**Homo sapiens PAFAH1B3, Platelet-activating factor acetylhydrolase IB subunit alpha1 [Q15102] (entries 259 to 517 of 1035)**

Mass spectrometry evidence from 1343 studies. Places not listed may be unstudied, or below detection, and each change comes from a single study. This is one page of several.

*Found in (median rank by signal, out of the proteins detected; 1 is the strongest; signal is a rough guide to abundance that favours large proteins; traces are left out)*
air-liquid interface bronchial epithelial cultures (Homo sapiens with Rhinovirus C): rank 520 of 1900 (1 study)
entorhinal cortex: rank 830 of 4800 (1 study)
HAP1 cells: rank 1000 of 7000 (12 studies, middle half 890 to 1700)
HEK293T cells (Homo sapiens with Human immunodeficiency virus 1): rank 360 of 890 (1 study)
olfactory bulb: rank 670 of 3000 (2 studies, 470 to 870)
SNU-423 cells: rank 990 of 6600 (1 study)
SK-OV-3 cells: rank 710 of 3400 (6 studies, 420 to 1500)
amygdala: rank 510 of 1700 (1 study)
Purkinje cells: rank 720 of 3400 (1 study)
gingival fibroblasts (Homo sapiens with Human alphaherpesvirus 1): rank 890 of 5200 (1 study)
breast tumor: rank 700 of 3200 (9 studies, middle half 620 to 760)
jejunal enterocytes: rank 970 of 6200 (1 study)
pancreatic cancer cells: rank 1000 of 7000 (2 studies, 460 to 1600)
temporal lobe: rank 760 of 3800 (1 study)
K562 cells: rank 950 of 5900 (22 studies, middle half 670 to 1400)
thrombus: rank 520 of 1800 (2 studies, 490 to 560)
naive T cells: rank 920 of 5400 (1 study)
PL45 cells: rank 620 of 2500 (1 study)
premotor cortex: rank 760 of 3700 (1 study)
brain: rank 840 of 4500 (4 studies, 760 to 990)
Caki-2 cells: rank 720 of 3300 (1 study)
LNCaP AI cells: rank 1000 of 6700 (1 study)
U2OS cells: rank 890 of 5000 (19 studies, middle half 660 to 1200)
KM12C cells: rank 1000 of 6800 (1 study)
PEER cells: rank 730 of 3400 (1 study)
oocytes: rank 550 of 1900 (1 study)
ES-2 cells: rank 880 of 4800 (1 study)
OCI-AML2 cells: rank 920 of 5200 (2 studies, 880 to 960)
BT-474 cells: rank 980 of 5800 (4 studies, 280 to 2100)
U937 cells: rank 940 of 5400 (6 studies, 520 to 1500)
HEK293T cells: rank 930 of 5200 (47 studies, middle half 690 to 1500)
colorectal cancer organoids: rank 870 of 4600 (4 studies, 530 to 3200)
bronchoalveolar lavage fluid: rank 730 of 3200 (2 studies, 470 to 990)
bone marrow stromal stem cells: rank 780 of 3700 (1 study)
A431 cells: rank 1000 of 6200 (4 studies, 870 to 1700)
ABC-1 cells: rank 750 of 3300 (1 study)
HCT116 cells: rank 920 of 5100 (34 studies, middle half 750 to 1300)
thymus: rank 730 of 3100 (1 study)
PNT1A cells: rank 960 of 5300 (1 study)
cerebellar cortex: rank 450 of 1100 (2 studies, 54 to 840)
pluripotent stem cells: rank 1000 of 5600 (1 study)
intestinal organoid monolayers (Homo sapiens with microbial community): rank 1100 of 6300 (1 study)
Calu-3 cells (Homo sapiens with Severe acute respiratory syndrome coronavirus 2): rank 1200 of 7400 (4 studies, 530 to 1700)
RERF-LC-KJ cells: rank 760 of 3300 (1 study)
skin-derived mast cells: rank 850 of 4100 (1 study)
HEK293 cells: rank 1000 of 5500 (51 studies, middle half 650 to 1300)
bronchial epithelial cells: rank 810 of 3600 (2 studies, 750 to 870)
T24 cells: rank 890 of 4400 (4 studies, 690 to 2100)
iPSC-derived cortical neurons: rank 1000 of 5500 (2 studies, 150 to 1800)
prostate cancer organoids: rank 1100 of 7100 (1 study)
iPSC-derived cardiomyocytes: rank 920 of 4600 (8 studies, middle half 700 to 1100)
breast: rank 1000 of 5900 (3 studies, 820 to 2100)
AMO-1 cells: rank 850 of 3900 (2 studies, 820 to 880)
brainstem: rank 860 of 4000 (1 study)
colon cancer cells: rank 1100 of 6100 (1 study)
NCI-H23 cells: rank 1000 of 5400 (2 studies, 360 to 1700)
giant cell tumor of bone cells: rank 1100 of 7000 (1 study)
hippocampus: rank 880 of 4100 (4 studies, 720 to 1100)
MO3.13 cells: rank 690 of 2600 (2 studies, 660 to 730)
iPSC-derived neuronal cells: rank 1200 of 7600 (1 study)
HPAC cells: rank 670 of 2400 (3 studies, 540 to 1500)
intestine: rank 670 of 2400 (2 studies, 510 to 830)
pancreatic ductal adenocarcinoma xenograft (Homo sapiens with Mus musculus): rank 730 of 2800 (1 study)
LPS141 cells: rank 1100 of 6600 (1 study)
92-1 cells: rank 750 of 2900 (1 study)
blastocyst: rank 1000 of 5800 (1 study)
AsPC-1 cells: rank 870 of 4000 (3 studies, 700 to 2000)
A549 cells (Homo sapiens with Severe acute respiratory syndrome coronavirus 2): rank 880 of 4100 (4 studies, 560 to 1400)
HUVEC-CS cells: rank 1100 of 5900 (1 study)
melanoma: rank 1200 of 7300 (3 studies, 600 to 2600)
SK-MEL-239 cells: rank 950 of 4700 (1 study)
RS4;11 cells: rank 1100 of 5800 (1 study)
Huh7 cells: rank 1200 of 7200 (11 studies, middle half 790 to 1700)
N/TERT keratinocytes: rank 960 of 4700 (1 study)
SK-MEL-28 cells: rank 1200 of 7000 (2 studies, 1100 to 1200)
RMG-1 cells: rank 710 of 2500 (1 study)
SK-N-BE(2) cells: rank 1100 of 6600 (2 studies, 850 to 1400)
iPSC-derived skeletal muscle cells: rank 480 of 1200 (1 study)
parietal cortex: rank 860 of 3700 (1 study)
RKO cells: rank 1100 of 5600 (8 studies, middle half 680 to 1700)
MDA-MB-231 cells: rank 930 of 4300 (38 studies, middle half 650 to 1500)
intrahepatic cholangiocarcinoma cell lines: rank 730 of 2700 (1 study)
Hep3B2.1-7 cells: rank 1200 of 6600 (1 study)
WM-266-4 cells: rank 700 of 2500 (1 study)
HEK293T cells (Homo sapiens with Severe acute respiratory syndrome coronavirus 2): rank 1000 of 5200 (1 study)
iPS cells: rank 820 of 3400 (5 studies, 480 to 910)
U1 cells (Homo sapiens with Human immunodeficiency virus 1): rank 1100 of 6400 (1 study)
SaOS-2 cells: rank 1200 of 7000 (1 study)
H4 cells: rank 1000 of 5100 (1 study)
occipital cortex: rank 890 of 3800 (1 study)
midbrain organoids: rank 950 of 4400 (2 studies, 170 to 1700)
cardiac microtissue: rank 830 of 3300 (1 study)
anterior lens capsule: rank 1100 of 5500 (1 study)
epidermis: rank 710 of 2400 (2 studies, 370 to 1100)
gastric tumor tissue immune cells: rank 580 of 1600 (1 study)
SNU-475 cells: rank 460 of 1000 (1 study)
JSQ-3 cells: rank 830 of 3300 (1 study)
HCC1937 cells: rank 930 of 4100 (1 study)
Huh7 xenograft tumor (Homo sapiens with Mus musculus): rank 960 of 4400 (1 study)
MM.1S cells: rank 1100 of 5600 (8 studies, middle half 900 to 1500)
microglia: rank 1200 of 7200 (1 study)
vertebra: rank 1100 of 5700 (1 study)
ML-2 cells: rank 1100 of 5800 (1 study)
epidermal keratinocytes: rank 740 of 2600 (2 studies, 600 to 880)
NCI-H1975 cells: rank 1300 of 7900 (1 study)
urothelial tumor cells: rank 900 of 3700 (1 study)
SD-1 cells: rank 1100 of 5700 (1 study)
triple-negative breast cancer cells: rank 700 of 2300 (1 study)
gastric cancer cell lines: rank 1300 of 7500 (1 study)
Expi293F cells: rank 860 of 3400 (1 study)
white matter: rank 750 of 2600 (5 studies, 600 to 1700)
hepatic progenitor cells: rank 860 of 3400 (1 study)
oral squamous cell carcinoma tissue: rank 610 of 1700 (1 study)
CD8+ CAR-T cells: rank 1200 of 6400 (1 study)
leukemic stem/progenitor cells: rank 1300 of 7800 (1 study)
CHLA-266 cells: rank 780 of 2700 (1 study)
LS1034 cells: rank 1300 of 7900 (1 study)
SNU-387 cells: rank 1200 of 6300 (2 studies, 800 to 1600)
SUM159PT cells: rank 1100 of 5600 (5 studies, 990 to 4900)
colorectal tumor: rank 960 of 4000 (5 studies, 440 to 1400)
endothelial colony forming cells: rank 1400 of 8300 (1 study)
subcutaneous adipose tissue: rank 1000 of 4800 (2 studies, 850 to 1200)
MOLT-16 cells: rank 880 of 3400 (1 study)
HFF-1 cells: rank 1000 of 4700 (4 studies, 820 to 1500)
H4 neuroglioma cells: rank 900 of 3500 (1 study)
iPSC-derived astrocytes (Homo sapiens with JC polyomavirus): rank 1300 of 7600 (1 study)
prostate: rank 1100 of 4700 (2 studies, 1000 to 1100)
KM12SM cells: rank 1300 of 6700 (1 study)
memory T cells: rank 1200 of 5500 (1 study)
ECRF24 cells: rank 900 of 3300 (1 study)
Huh-7 Lunet cells: rank 810 of 2700 (1 study)
adrenal gland: rank 1200 of 6300 (3 studies, 420 to 1800)
U251 cells: rank 1200 of 5400 (3 studies, 730 to 2200)
Capan-2 cells: rank 770 of 2400 (3 studies, 630 to 810)
MIA PaCa-2 cells: rank 1100 of 5100 (13 studies, middle half 750 to 1200)
A375 cells: rank 1200 of 5600 (16 studies, middle half 980 to 1800)
T47D cells: rank 1000 of 4300 (8 studies, middle half 420 to 1200)
OPM-2 cells: rank 1400 of 8100 (1 study)
glioblastoma: rank 960 of 3600 (7 studies, 110 to 1600)
tear fluid: rank 880 of 3000 (5 studies, 420 to 1300)
umbilical vein endothelial cells: rank 1200 of 5900 (3 studies, 1000 to 1300)
sensorimotor cortex: rank 920 of 3200 (1 study)
THP-1 cells: rank 1100 of 5000 (16 studies, middle half 820 to 1600)
PANC-1 and stellate cell co-culture: rank 760 of 2200 (1 study)
MelJuSo cells: rank 1200 of 5000 (2 studies, 650 to 1700)
pancreatic islets: rank 1100 of 4700 (3 studies, 270 to 1100)
enteroids: rank 1300 of 6300 (1 study)
cervical squamous cell carcinoma cells: rank 1300 of 6300 (1 study)
NCI-H1650 cells: rank 950 of 3300 (1 study)
UM-UC-3 cells: rank 1100 of 4100 (2 studies, 800 to 1300)
pelvis: rank 1200 of 5400 (1 study)
chronic lymphocytic leukemia cells: rank 1000 of 3800 (3 studies, 490 to 1200)
keratinocytes: rank 1100 of 4100 (6 studies, 610 to 2100)
Huh1 cells: rank 1300 of 5900 (2 studies, 810 to 1700)
frontal cortex: rank 1000 of 3700 (5 studies, 900 to 1000)
A549 cells (Homo sapiens with Influenza A virus): rank 1400 of 7100 (4 studies, 520 to 2400)
SiHa cells (Homo sapiens with Human papillomavirus type 16): rank 1000 of 3900 (1 study)
RCC4 cells: rank 1300 of 6300 (1 study)
kidney tubules: rank 1200 of 5000 (1 study)
HepG2 cells: rank 1300 of 6200 (19 studies, middle half 820 to 1700)
Calu-3 cells: rank 1500 of 7400 (2 studies, 820 to 2100)
GAMG cells: rank 1400 of 7000 (2 studies, 780 to 2000)
mesenchymal stem cells: rank 1200 of 5400 (2 studies, 1200 to 1300)
peripheral blood leukocytes: rank 1100 of 4100 (1 study)
HMEC-1 cells: rank 980 of 3300 (1 study)
SW480 and SW620 cells: rank 1000 of 3700 (1 study)
Burkitt lymphoma tumor: rank 1200 of 4900 (1 study)
H1792 cells: rank 920 of 2900 (1 study)
CD8+ T cells: rank 830 of 2400 (4 studies, 500 to 1700)
SNU-C5 cells (Homo sapiens with Escherichia coli): rank 1600 of 9100 (1 study)
SIG-M5 cells: rank 1300 of 5800 (1 study)
MUTZ-3 cells: rank 1100 of 4200 (1 study)
Caco-2 cells (Homo sapiens with Severe acute respiratory syndrome coronavirus 2): rank 1200 of 5100 (4 studies, 1000 to 1300)
RPE1 cells: rank 960 of 3000 (5 studies, 290 to 1500)
osteosarcoma cells: rank 1500 of 7100 (1 study)
bone marrow leukemic blasts: rank 810 of 2200 (1 study)
293T cells: rank 1300 of 5400 (2 studies, 940 to 1600)
NCI-H292 cells: rank 790 of 2000 (1 study)
bone marrow: rank 1100 of 3800 (2 studies, 930 to 1200)
colon organoids: rank 1000 of 3300 (3 studies, 820 to 1100)
WM239A cells: rank 1500 of 7200 (1 study)
coronary artery endothelial cells: rank 1200 of 4700 (3 studies, 360 to 1800)
brain microvascular endothelial cells: rank 1300 of 5100 (4 studies, 1200 to 2100)
pancreatic neuroendocrine neoplasm: rank 1500 of 7000 (1 study)
RPTEC/TERT1 cells: rank 1000 of 3300 (2 studies, 830 to 1200)
medulla oblongata: rank 960 of 2900 (1 study)
HUVEC: rank 1400 of 6300 (6 studies, 630 to 2300)
skin organoid epidermis: rank 1500 of 7100 (1 study)
SNU-C5 cells: rank 1600 of 8000 (1 study)
hepatocyte-like cells: rank 1000 of 3300 (1 study)
BJ-5ta cells: rank 1400 of 6400 (1 study)
OCI-AML5 cells: rank 1400 of 5900 (1 study)
iPSC-derived endothelial cells: rank 1500 of 6700 (1 study)
skeletal muscle fibers: rank 870 of 2300 (4 studies, 650 to 1900)
semen: rank 770 of 1800 (1 study)
SCC61 cells: rank 1100 of 3300 (1 study)
SeAx cells: rank 1100 of 3500 (1 study)
A1847 cells: rank 1200 of 4400 (1 study)
cancer cell lines: rank 1500 of 6900 (2 studies, 1400 to 1600)
293T cells (Homo sapiens with Severe acute respiratory syndrome coronavirus 2): rank 1600 of 7600 (1 study)
Ishikawa cells: rank 1400 of 5400 (2 studies, 580 to 2100)
ocular surface: rank 740 of 1600 (1 study)
intestinal epithelial cell monolayers: rank 1400 of 5500 (1 study)
ovarian carcinoma: rank 1200 of 4400 (1 study)
drain fluid: rank 710 of 1500 (1 study)
embryoid bodies: rank 1600 of 7200 (1 study)
Ewing sarcoma xenograft tumors (Homo sapiens with Mus musculus): rank 1400 of 5600 (1 study)
CD4+ T cells: rank 1300 of 5200 (4 studies, 1300 to 3000)
embryonic stem cells: rank 1600 of 7100 (6 studies, 500 to 3100)
dental pulp stem cells: rank 1200 of 4400 (1 study)
bone marrow mesenchymal stem cells: rank 1200 of 4000 (3 studies, 500 to 2700)
carotid atherosclerotic plaque: rank 1300 of 4400 (1 study)
CFPAC-1 cells: rank 880 of 2200 (2 studies, 770 to 990)
A431/CCKBR cells: rank 1100 of 3500 (1 study)
pancreatic tumor epithelium: rank 1100 of 3200 (1 study)
peripheral blood mononuclear cells: rank 1500 of 5900 (5 studies, 650 to 3200)
MNT-1 cells: rank 1400 of 5800 (2 studies, 570 to 2300)
HPAF-II cells: rank 980 of 2700 (3 studies, 350 to 1200)
OECM-1 cells: rank 1500 of 6700 (1 study)
dermal microvascular endothelial cells: rank 1600 of 6700 (2 studies, 220 to 2900)
gastric tumor tissue: rank 730 of 1500 (1 study)
MCF10A cells: rank 1300 of 4500 (10 studies, middle half 1100 to 1800)
iPSC-derived cardiomyocyte differentiation culture: rank 1300 of 4400 (1 study)
NB4 cells: rank 1400 of 4900 (2 studies, 1300 to 1400)
esophagus: rank 1300 of 4600 (4 studies, 760 to 2800)
urothelial tumoroids: rank 1200 of 3800 (1 study)
786-O cells: rank 840 of 1900 (2 studies, 810 to 880)
honeycomb cyst airway: rank 1200 of 3500 (1 study)
OV231 cells: rank 1600 of 7200 (1 study)
CD34+ bone marrow cells: rank 1200 of 4100 (1 study)
neural retina: rank 560 of 810 (1 study)
JHOC-5 cells: rank 1600 of 6900 (2 studies, 480 to 2800)
OE19 cells: rank 1100 of 3200 (1 study)
lung: rank 1300 of 4700 (7 studies, 740 to 1700)
A673 cells: rank 1500 of 5900 (2 studies, 920 to 2100)
tumor interstitial fluid: rank 920 of 2200 (1 study)
CHME3 cells: rank 1200 of 3800 (1 study)
trophoblast stem cells: rank 1400 of 5200 (2 studies, 940 to 1900)
HaCaT cells: rank 1100 of 3200 (8 studies, middle half 810 to 1200)
MCF7-TR cells: rank 700 of 1300 (1 study)
oral squamous cell carcinoma: rank 1300 of 4600 (1 study)
HPDE cells: rank 990 of 2500 (1 study)
colon goblet cells: rank 1600 of 6800 (1 study)
2102Ep cells: rank 1100 of 3200 (1 study)
OVCAR-3 cells: rank 1800 of 8700 (2 studies, 910 to 2800)
lung tumor: rank 1400 of 4700 (5 studies, 870 to 2000)
SKOV3-IP1 cells: rank 1600 of 6300 (1 study)
AML blasts: rank 1500 of 5800 (2 studies, 1100 to 1900)
HK-2 cells: rank 1400 of 4600 (2 studies, 750 to 2000)
transplanted colon organoids: rank 1400 of 4700 (1 study)
Huh7 cells (Homo sapiens with SARS coronavirus): rank 1600 of 6500 (1 study)
HFF-1 cells (Homo sapiens with Monkeypox virus): rank 1100 of 3000 (1 study)
A549-hACE2 cells: rank 1600 of 6700 (1 study)
pancreatic tumor: rank 1400 of 5100 (4 studies, 1100 to 3300)
podocytes: rank 990 of 2400 (1 study)
A549-hACE2 cells (Homo sapiens with Severe acute respiratory syndrome coronavirus 2): rank 1600 of 6700 (1 study)
LN-229 cells: rank 1100 of 2900 (1 study)
LNCaP-abl cells: rank 870 of 1900 (1 study)
A549 cells (Homo sapiens with Simian adenovirus Y25 with Severe acute respiratory syndrome coronavirus 2): rank 1600 of 6400 (1 study)